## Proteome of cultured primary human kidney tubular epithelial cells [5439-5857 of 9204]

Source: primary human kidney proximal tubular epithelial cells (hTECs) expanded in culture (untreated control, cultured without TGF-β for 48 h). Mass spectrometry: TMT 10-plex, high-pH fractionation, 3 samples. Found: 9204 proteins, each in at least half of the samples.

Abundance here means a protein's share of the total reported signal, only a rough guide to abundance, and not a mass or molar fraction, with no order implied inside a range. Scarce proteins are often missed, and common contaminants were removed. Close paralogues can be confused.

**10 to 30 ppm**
- AAR2 (Protein AAR2 homolog)
- ABHD4 ((Lyso)-N-acylphosphatidylethanolamine lipase)
- ABL2 (Tyrosine-protein kinase ABL2)
- ABRAXAS1 (BRCA1-A complex subunit Abraxas 1)
- ACTR5 (Actin-related protein 5)
- ADAM15 (Disintegrin and metalloproteinase domain-containing protein 15)
- ADCY6 (Adenylate cyclase type 6)
- ADCY9 (Adenylate cyclase type 9)
- ADPRH (ADP-ribosylhydrolase ARH1)
- AHCYL2 (Adenosylhomocysteinase 3)
- AKAP10 (A-kinase anchor protein 10, mitochondrial)
- ALG11 (GDP-Man:Man(3)GlcNAc(2)-PP-Dol alpha-1,2-mannosyltransferase)
- ALG6 (Dolichyl pyrophosphate Man9GlcNAc2 alpha-1,3-glucosyltransferase)
- ALPL (Alkaline phosphatase, tissue-nonspecific isozyme)
- AMFR (E3 ubiquitin-protein ligase AMFR)
- AMIGO2 (Amphoterin-induced protein 2)
- ANGEL2 (Protein angel homolog 2)
- ANKRD18B (Ankyrin repeat domain-containing protein 18B)
- AP5M1 (AP-5 complex subunit mu-1)
- APPBP2 (Amyloid protein-binding protein 2)
- APTX (Aprataxin)
- ARHGAP24 (Rho GTPase-activating protein 24)
- ARHGEF6 (Rho guanine nucleotide exchange factor 6)
- ARID5B (AT-rich interactive domain-containing protein 5B)
- ARL4C (ADP-ribosylation factor-like protein 4C)
- ARMCX4 (Armadillo repeat-containing X-linked protein 4)
- ARRDC1 (Arrestin domain-containing protein 1)
- ARSK (Arylsulfatase K)
- ASB1 (Ankyrin repeat and SOCS box protein 1)
- ATF7 (Cyclic AMP-dependent transcription factor ATF-7)
- ATF7IP (Activating transcription factor 7-interacting protein 1)
- ATG12 (Ubiquitin-like protein ATG12)
- ATXN1 (Ataxin-1)
- B3GALT6 (Beta-1,3-galactosyltransferase 6)
- B4GALT4 (Beta-1,4-galactosyltransferase 4)
- B4GAT1 (Beta-1,4-glucuronyltransferase 1)
- BAD (Bcl2-associated agonist of cell death)
- BBS1 (BBSome complex member BBS1)
- BLOC1S2 (Biogenesis of lysosome-related organelles complex 1 subunit 2)
- BLZF1 (Golgin-45)
- BNIP3 (BCL2/adenovirus E1B 19 kDa protein-interacting protein 3)
- BRAF (Serine/threonine-protein kinase B-raf)
- BRD3 (Bromodomain-containing protein 3)
- BRD7 (Bromodomain-containing protein 7)
- BRWD1 (Bromodomain and WD repeat-containing protein 1)
- BSDC1 (BSD domain-containing protein 1)
- BTN3A3 (Butyrophilin subfamily 3 member A3)
- C6orf47 (Uncharacterized protein C6orf47)
- C8orf82 (UPF0598 protein C8orf82)
- C9orf78 (Splicing factor C9orf78)
- CACUL1 (CDK2-associated and cullin domain-containing protein 1)
- CALHM5 (Calcium homeostasis modulator protein 5)
- CAMK1 (Calcium/calmodulin-dependent protein kinase type 1)
- CAMK1D (Calcium/calmodulin-dependent protein kinase type 1D)
- CAMKK1 (Calcium/calmodulin-dependent protein kinase kinase 1)
- CAMKK2 (Calcium/calmodulin-dependent protein kinase kinase 2)
- CARD10 (Caspase recruitment domain-containing protein 10)
- CARD11 (Caspase recruitment domain-containing protein 11)
- CBLB (E3 ubiquitin-protein ligase CBL-B)
- CCDC80 (Coiled-coil domain-containing protein 80)
- CCDC85C (Coiled-coil domain-containing protein 85C)
- CCM2 (Cerebral cavernous malformations 2 protein)
- CCNDBP1 (Cyclin-D1-binding protein 1)
- CCNY (Cyclin-Y)
- CDA (Cytidine deaminase)
- CDH6 (Cadherin-6)
- CDK14 (Cyclin-dependent kinase 14)
- CDK9 (Cyclin-dependent kinase 9)
- CENPB (Major centromere autoantigen B)
- CEP192 (Centrosomal protein of 192 kDa)
- CHCHD1 (Small ribosomal subunit protein mS37)
- CHCHD2 (Coiled-coil-helix-coiled-coil-helix domain-containing protein 2)
- CHEK1 (Serine/threonine-protein kinase Chk1)
- CHEK2 (Serine/threonine-protein kinase Chk2)
- CHML (Rab proteins geranylgeranyltransferase component A 2)
- CKMT1A (Creatine kinase U-type, mitochondrial)
- CLDND1 (Claudin domain-containing protein 1)
- CMC1 (COX assembly mitochondrial protein homolog)
- CMC2 (COX assembly mitochondrial protein 2 homolog)
- CMSS1 (Protein CMSS1)
- CNRIP1 (CB1 cannabinoid receptor-interacting protein 1)
- COBL (Protein cordon-bleu)
- COL11A1 (Collagen alpha-1(XI) chain)
- COX15 (Heme A synthase COX15)
- COX7A2 (Cytochrome c oxidase subunit 7A2, mitochondrial)
- CPEB4 (Cytoplasmic polyadenylation element-binding protein 4)
- CPNE2 (Copine-2)
- CPNE8 (Copine-8)
- CRLF3 (Cytokine receptor-like factor 3)
- CTSH (Pro-cathepsin H)
- CWC25 (Pre-mRNA-splicing factor CWC25 homolog)
- CXADR (Coxsackievirus and adenovirus receptor)
- CXXC1 (CXXC-type zinc finger protein 1)
- CYBA (Cytochrome b-245 light chain)
- CYTH3 (Cytohesin-3)
- DAG1 (Dystroglycan 1)
- DCAF11 (DDB1- and CUL4-associated factor 11)
- DCAF5 (DDB1- and CUL4-associated factor 5)
- DCK (Deoxycytidine kinase)
- DCTN6 (Dynactin subunit 6)
- DDB2 (DNA damage-binding protein 2)
- DDX49 (Probable ATP-dependent RNA helicase DDX49)
- DENND2A (DENN domain-containing protein 2A)
- DENND4A (C-myc promoter-binding protein)
- DENND4B (DENN domain-containing protein 4B)
- DERPC (Decreased expression in renal and prostate cancer protein)
- DGCR8 (Microprocessor complex subunit DGCR8)
- DGKQ (Diacylglycerol kinase theta)
- DGKZ (Diacylglycerol kinase zeta)
- DHFR (Dihydrofolate reductase)
- DHPS (Deoxyhypusine synthase)
- DHRS11 (Dehydrogenase/reductase SDR family member 11)
- DHX34 (Probable ATP-dependent RNA helicase DHX34)
- DKK3 (Dickkopf-related protein 3)
- DPH1 (2-(3-amino-3-carboxypropyl)histidine synthase subunit 1)
- DPH2 (2-(3-amino-3-carboxypropyl)histidine synthase subunit 2)
- DPY30 (Protein dpy-30 homolog)
- DPYSL4 (Dihydropyrimidinase-related protein 4)
- DSE (Dermatan-sulfate epimerase)
- DYNLL2 (Dynein light chain 2, cytoplasmic)
- DYNLT3 (Dynein light chain Tctex-type 3)
- EBP (3-beta-hydroxysteroid-Delta(8),Delta(7)-isomerase)
- EIF2AK3 (Eukaryotic translation initiation factor 2-alpha kinase 3)
- EPHB4 (Ephrin type-B receptor 4)
- ERAL1 (GTPase Era, mitochondrial)
- ERCC4 (DNA repair endonuclease XPF)
- ESS2 (Splicing factor ESS-2 homolog)
- ETNK1 (Ethanolamine kinase 1)
- EXOG (Nuclease EXOG, mitochondrial)
- F2R (Proteinase-activated receptor 1)
- F8A1 (40-kDa huntingtin-associated protein)
- FABP4 (Fatty acid-binding protein, adipocyte)
- FADS1 (Acyl-CoA (8-3)-desaturase)
- FADS3 (Fatty acid desaturase 3)
- FAM76B (Protein FAM76B)
- FBXO11 (F-box only protein 11)
- FBXO30 (F-box only protein 30)
- FBXO9 (F-box only protein 9)
- FBXW2 (F-box/WD repeat-containing protein 2)
- FBXW9 (F-box/WD repeat-containing protein 9)
- FGD1 (FYVE, RhoGEF and PH domain-containing protein 1)
- FGF1 (Fibroblast growth factor 1)
- FHIP1B (FHF complex subunit HOOK-interacting protein 1B)
- FHIP2B (FHF complex subunit HOOK-interacting protein 2B)
- FIG4 (Polyphosphoinositide phosphatase)
- FOSL2 (Fos-related antigen 2)
- FOXK2 (Forkhead box protein K2)
- FPGT (Fucose-1-phosphate guanylyltransferase)
- FSD1 (Fibronectin type III and SPRY domain-containing protein 1)
- FUT11 (GDP-fucose protein O-fucosyltransferase 4)
- GALNT11 (Polypeptide N-acetylgalactosaminyltransferase 11)
- GGACT (Gamma-glutamylaminecyclotransferase)
- GIGYF1 (GRB10-interacting GYF protein 1)
- GK (Glycerol kinase)
- GLIPR1 (Glioma pathogenesis-related protein 1)
- GMPR (GMP reductase 1)
- GNAI1 (Guanine nucleotide-binding protein G(i) subunit alpha-1)
- GORAB (RAB6-interacting golgin)
- GPC1 (Glypican-1)
- GPRC5A (Retinoic acid-induced protein 3)
- GPRC5C (G-protein-coupled receptor family C group 5 member C)
- GTF2H3 (General transcription factor IIH subunit 3)
- H1-1 (Histone H1.1)
- HAT1 (Histone acetyltransferase type B catalytic subunit)
- HAUS3 (HAUS augmin-like complex subunit 3)
- HCLS1 (Hematopoietic lineage cell-specific protein)
- HERPUD1 (Homocysteine-responsive endoplasmic reticulum-resident ubiquitin-like domain member 1 protein)
- HMG20B (SWI/SNF-related matrix-associated actin-dependent regulator of chromatin subfamily E member 1-related)
- HPF1 (Histone PARylation factor 1)
- HRAS (GTPase HRas)
- IDS (Iduronate 2-sulfatase)
- IFI44 (Interferon-induced protein 44)
- IFT70B (Intraflagellar transport protein 70B)
- IGFBP5 (Insulin-like growth factor-binding protein 5)
- INO80 (Chromatin-remodeling ATPase INO80)
- INTS14 (Integrator complex subunit 14)
- IQSEC2 (IQ motif and SEC7 domain-containing protein 2)
- ITFG2 (KICSTOR complex protein ITFG2)
- ITM2C (Integral membrane protein 2C)
- ITPRIPL2 (Inositol 1,4,5-trisphosphate receptor-interacting protein-like 2)
- IXL (Intersex-like (Drosophila))
- JAM3 (Junctional adhesion molecule C)
- KBTBD4 (Kelch repeat and BTB domain-containing protein 4)
- KCNJ16 (Inward rectifier potassium channel 16)
- KLHL18 (Kelch-like protein 18)
- KLHL42 (Kelch-like protein 42)
- KLHL5 (Kelch-like protein 5)
- KMT2C (Histone-lysine N-methyltransferase 2C)
- KTI12 (Protein KTI12 homolog)
- KYAT1 (Kynurenine--oxoglutarate transaminase 1)
- LAMA4 (Laminin subunit alpha-4)
- LARP1B (La-related protein 1B)
- LDLRAP1 (Low density lipoprotein receptor adapter protein 1)
- LIMD2 (LIM domain-containing protein 2)
- LLPH (Protein LLP homolog)
- LMBRD1 (Lysosomal cobalamin transport escort protein LMBD1)
- LPCAT3 (Lysophospholipid acyltransferase 5)
- LPIN3 (Phosphatidate phosphatase LPIN3)
- LRCH2 (Leucine-rich repeat and calponin homology domain-containing protein 2)
- LRRC42 (Leucine-rich repeat-containing protein 42)
- LRRC8C (Volume-regulated anion channel subunit LRRC8C)
- LRRC8E (Volume-regulated anion channel subunit LRRC8E)
- LSM3 (U6 snRNA-associated Sm-like protein LSm3)
- LTBP3 (Latent-transforming growth factor beta-binding protein 3)
- LYRM2 (LYR motif-containing protein 2)
- LYRM4 (LYR motif-containing protein 4)
- LYRM7 (Complex III assembly factor LYRM7)
- MAD2L1 (Mitotic spindle assembly checkpoint protein MAD2A)
- MAK16 (Protein MAK16 homolog)
- MAP3K7CL (MAP3K7 C-terminal-like protein)
- MAPKBP1 (Mitogen-activated protein kinase-binding protein 1)
- MBOAT2 (Membrane-bound glycerophospholipid O-acyltransferase 2)
- MCC (Colorectal mutant cancer protein)
- MCEE (Methylmalonyl-CoA epimerase, mitochondrial)
- MED8 (Mediator of RNA polymerase II transcription subunit 8)
- METTL1 (tRNA (guanine-N(7)-)-methyltransferase)
- METTL14 (N(6)-adenosine-methyltransferase non-catalytic subunit METTL14)
- MFSD1 (Lysosomal dipeptide transporter MFSD1)
- MICOS13 (MICOS complex subunit MIC13)
- MKNK1 (MAP kinase-interacting serine/threonine-protein kinase 1)
- MMGT1 (ER membrane protein complex subunit 5)
- MNAT1 (CDK-activating kinase assembly factor MAT1)
- MPHOSPH6 (M-phase phosphoprotein 6)
- MPP1 (55 kDa erythrocyte membrane protein)
- MRPL23 (Large ribosomal subunit protein uL23m)
- MRPL30 (Large ribosomal subunit protein uL30m)
- MRPL35 (Large ribosomal subunit protein bL35m)
- MRPL57 (Large ribosomal subunit protein mL63)
- MRS2 (Magnesium transporter MRS2 homolog, mitochondrial)
- MSRB2 (Methionine-R-sulfoxide reductase B2, mitochondrial)
- MSRB3 (Methionine-R-sulfoxide reductase B3)
- MX2 (Interferon-induced GTP-binding protein Mx2)
- N4BP1 (NEDD4-binding protein 1)
- NAT1 (Arylamine N-acetyltransferase 1)
- NBEAL2 (Neurobeachin-like protein 2)
- NDUFA4L2 (NADH dehydrogenase [ubiquinone] 1 alpha subcomplex subunit 4-like 2)
- NDUFAF3 (NADH dehydrogenase [ubiquinone] 1 alpha subcomplex assembly factor 3)
- NDUFB3 (NADH dehydrogenase [ubiquinone] 1 beta subcomplex subunit 3)
- NDUFS5 (NADH dehydrogenase [ubiquinone] iron-sulfur protein 5)
- NECTIN3 (Nectin-3)
- NEGR1 (Neuronal growth regulator 1)
- NEMP1 (Nuclear envelope integral membrane protein 1)
- NFYC (Nuclear transcription factor Y subunit gamma)
- NHLRC3 (NHL repeat-containing protein 3)
- NHP2 (H/ACA ribonucleoprotein complex subunit 2)
- NOSIP (Nitric oxide synthase-interacting protein)
- NSMCE3 (Non-structural maintenance of chromosomes element 3 homolog)
- NUAK1 (NUAK family SNF1-like kinase 1)
- NUBP2 (Cytosolic Fe-S cluster assembly factor NUBP2)
- NUDT16L1 (Tudor-interacting repair regulator protein)
- NUDT3 (Diphosphoinositol polyphosphate phosphohydrolase 1)
- NUF2 (Kinetochore protein Nuf2)
- OGFOD3 (2-oxoglutarate and iron-dependent oxygenase domain-containing protein 3)
- OPA3 (Optic atrophy 3 protein)
- OXNAD1 (Oxidoreductase NAD-binding domain-containing protein 1)
- P4HTM (Transmembrane prolyl 4-hydroxylase)
- PAN3 (PAN2-PAN3 deadenylation complex subunit PAN3)
- PANK2 (Pantothenate kinase 2, mitochondrial)
- PAPD5 (Non-canonical poly(A) RNA polymerase PAPD5)
- PAX8 (Paired box protein Pax-8)
- PCDHGC3 (Protocadherin gamma-C3)
- PDSS2 (All trans-polyprenyl-diphosphate synthase PDSS2)
- PEX6 (Peroxisomal ATPase PEX6)
- PHLDA3 (Pleckstrin homology-like domain family A member 3)
- PIEZO2 (Piezo-type mechanosensitive ion channel component 2)
- PIGA (Phosphatidylinositol N-acetylglucosaminyltransferase subunit A)
- PIGQ (Phosphatidylinositol N-acetylglucosaminyltransferase subunit Q)
- PLEKHM1 (Pleckstrin homology domain-containing family M member 1)
- PLK2 (Serine/threonine-protein kinase PLK2)
- PNKD (Probable thioesterase PNKD)
- POLA1 (DNA polymerase)
- POLB (DNA polymerase beta)
- POLR1D (DNA-directed RNA polymerases I and III subunit RPAC2)
- POLR1G (DNA-directed RNA polymerase I subunit RPA34)
- POLR2L (DNA-directed RNA polymerases I, II, and III subunit RPABC5)
- POLR2M (DNA-directed RNA polymerase II subunit GRINL1A)
- POLR3F (DNA-directed RNA polymerase III subunit RPC6)
- PPP1CC (Serine/threonine-protein phosphatase PP1-gamma catalytic subunit)
- PPP1R3D (Protein phosphatase 1 regulatory subunit 3D)
- PRCC (Proline-rich protein PRCC)
- PRDM2 (PR domain zinc finger protein 2)
- PRKD1 (Serine/threonine-protein kinase D1)
- PRMT7 (Protein arginine N-methyltransferase 7)
- PRNP (Major prion protein)
- PRXL2B (Prostamide/prostaglandin F synthase)
- PSEN1 (Presenilin-1)
- PTPMT1 (Phosphatidylglycerophosphatase and protein-tyrosine phosphatase 1)
- PUM2 (Pumilio homolog 2)
- PYROXD1 (Pyridine nucleotide-disulfide oxidoreductase domain-containing protein 1)
- RAB11B (Ras-related protein Rab-11B)
- RAB3D (Ras-related protein Rab-3D)
- RAB4B (Ras-related protein Rab-4B)
- RABIF (Guanine nucleotide exchange factor MSS4)
- RABL2B (Rab-like protein 2B)
- RAD17 (Cell cycle checkpoint protein RAD17)
- RANBP10 (Ran-binding protein 10)
- RANGRF (Ran guanine nucleotide release factor)
- RASGRF2 (Ras-specific guanine nucleotide-releasing factor 2)
- RCOR3 (REST corepressor 3)
- RECK (Reversion-inducing cysteine-rich protein with Kazal motifs)
- RECQL5 (ATP-dependent DNA helicase Q5)
- REEP2 (Receptor expression-enhancing protein 2)
- REEP4 (Receptor expression-enhancing protein 4)
- RELL1 (RELT-like protein 1)
- RETREG2 (Reticulophagy regulator 2)
- RGL2 (Ral guanine nucleotide dissociation stimulator-like 2)
- RGP1 (RAB6A-GEF complex partner protein 2)
- RHOF (Rho-related GTP-binding protein RhoF)
- RING1 (E3 ubiquitin-protein ligase RING1)
- RLIG1 (RNA ligase 1)
- RNF13 (E3 ubiquitin-protein ligase RNF13)
- RNF170 (E3 ubiquitin-protein ligase RNF170)
- ROGDI (Protein rogdi homolog)
- RPS6KA5 (Ribosomal protein S6 kinase alpha-5)
- RSPRY1 (RING finger and SPRY domain-containing protein 1)
- RSRC2 (Arginine/serine-rich coiled-coil protein 2)
- RTL8A (Retrotransposon Gag-like protein 8A)
- RXRB (Retinoic acid receptor RXR-beta)
- SAP130 (Histone deacetylase complex subunit SAP130)
- SC5D (Lathosterol oxidase)
- SCRN3 (Secernin-3)
- SDHC (Succinate dehydrogenase cytochrome b560 subunit, mitochondrial)
- SEL1L3 (Protein sel-1 homolog 3)
- SEMA5A (Semaphorin-5A)
- SESN2 (Sestrin-2)
- SH3BP2 (SH3 domain-binding protein 2)
- SIGMAR1 (Sigma non-opioid intracellular receptor 1)
- SIRT1 (NAD-dependent protein deacetylase sirtuin-1)
- SLC25A19 (Mitochondrial thiamine pyrophosphate carrier)
- SLC25A44 (Solute carrier family 25 member 44)
- SLC25A46 (Mitochondrial outer membrane protein SLC25A46)
- SLC29A1 (Equilibrative nucleoside transporter 1)
- SLC38A7 (Sodium-coupled neutral amino acid transporter 7)
- SLC39A11 (Zinc transporter ZIP11)
- SLCO2A1 (Solute carrier organic anion transporter family member 2A1)
- SNCG (Gamma-synuclein)
- SNIP1 (Smad nuclear-interacting protein 1)
- SREK1IP1 (Protein SREK1IP1)
- SSNA1 (Microtubule nucleation factor SSNA1)
- ST7 (Suppressor of tumorigenicity 7 protein)
- STEEP1 (STING ER exit protein)
- STIM2 (Stromal interaction molecule 2)
- STX6 (Syntaxin-6)
- SZRD1 (SUZ RNA-binding domain-containing)
- TAF2 (Transcription initiation factor TFIID subunit 2)
- TAGLN3 (Transgelin-3)
- TAPBPL (Tapasin-related protein)
- TASOR2 (Protein TASOR 2)
- TBC1D22B (TBC1 domain family member 22B)
- TBC1D9 (TBC1 domain family member 9)
- TBL1X (F-box-like/WD repeat-containing protein TBL1X)
- TBX3 (T-box transcription factor TBX3)
- TIMM10B (Mitochondrial import inner membrane translocase subunit Tim10 B)
- TIMM29 (Mitochondrial import inner membrane translocase subunit Tim29)
- TIMP1 (Metalloproteinase inhibitor 1)
- TLE5 (TLE family member 5)
- TM7SF3 (Transmembrane 7 superfamily member 3)
- TMCC3 (Transmembrane and coiled-coil domain family 3, isoform CRA_c)
- TMED3 (Transmembrane emp24 domain-containing protein 3)
- TMED8 (Protein TMED8)
- TMEM115 (Transmembrane protein 115)
- TMEM245 (Transmembrane protein 245)
- TMEM41A (Transmembrane protein 41A)
- TMPPE (Transmembrane protein with metallophosphoesterase domain)
- TMT1B (Thiol S-methyltransferase TMT1B)
- TNFAIP1 (BTB/POZ domain-containing adapter for CUL3-mediated RhoA degradation protein 2)
- TNFRSF10D (Tumor necrosis factor receptor superfamily member 10D)
- TNFRSF11B (Tumor necrosis factor receptor superfamily member 11B)
- TNK2 (Activated CDC42 kinase 1)
- TOMM20 (Mitochondrial import receptor subunit TOM20 homolog)
- TPCN1 (Two pore channel protein 1)
- TPRG1L (Tumor protein p63-regulated gene 1-like protein)
- TPRN (Taperin)
- TPST1 (Protein-tyrosine sulfotransferase 1)
- TPX2 (Targeting protein for Xklp2)
- TRADD (Tumor necrosis factor receptor type 1-associated DEATH domain protein)
- TRAF7 (E3 ubiquitin-protein ligase TRAF7)
- TRIAP1 (TP53-regulated inhibitor of apoptosis 1)
- TRIM24 (Transcription intermediary factor 1-alpha)
- TRIM44 (Tripartite motif-containing protein 44)
- TRPT1 (tRNA 2'-phosphotransferase 1)
- TSPAN31 (Tetraspanin-31)
- TSPAN9 (Tetraspanin-9)
- TSR3 (18S rRNA aminocarboxypropyltransferase)
- TTC14 (Tetratricopeptide repeat protein 14)
- TTC3 (E3 ubiquitin-protein ligase TTC3)
- TUBGCP4 (Gamma-tubulin complex component 4)
- TXNIP (Thioredoxin-interacting protein)
- TXNRD3 (Thioredoxin reductase 3)
- TYK2 (Tyrosine-protein kinase)
- UFM1 (Ubiquitin-fold modifier 1)
- UHRF2 (E3 ubiquitin-protein ligase UHRF2)
- ULK1 (Serine/threonine-protein kinase ULK1)
- ULK3 (Serine/threonine-protein kinase ULK3)
- USF1 (Upstream stimulatory factor 1)
- USP13 (Ubiquitin carboxyl-terminal hydrolase 13)
- USP28 (Ubiquitin carboxyl-terminal hydrolase 28)
- USP46 (Ubiquitin carboxyl-terminal hydrolase 46)
- VAMP3 (Vesicle-associated membrane protein 3)
- VASN (Vasorin)
- WASHC2C (WASH complex subunit 2C)
- WDR20 (WD repeat-containing protein 20)
- WDR4 (tRNA (guanine-N(7)-)-methyltransferase non-catalytic subunit WDR4)
- WDR54 (WD repeat-containing protein 54)
- WDTC1 (WD and tetratricopeptide repeats protein 1)
- WNT5B (Protein Wnt-5b)
- WNT7A (Protein Wnt-7a)
- WRN (Bifunctional 3'-5' exonuclease/ATP-dependent helicase WRN)
- XYLB (Xylulose kinase)
- ZBTB11 (Zinc finger and BTB domain-containing protein 11)
- ZDHHC13 (Palmitoyltransferase ZDHHC13)
- ZFHX3 (Zinc finger homeobox protein 3)
- ZHX3 (Zinc fingers and homeoboxes protein 3)
- ZMYND11 (Zinc finger MYND domain-containing protein 11)
- ZNF24 (Zinc finger protein 24)
- ZNF384 (Zinc finger protein 384)
- ZNF451 (Zinc finger protein 451)
- ZNF609 (Zinc finger protein 609)
- ZNF845 (Zinc finger protein 845)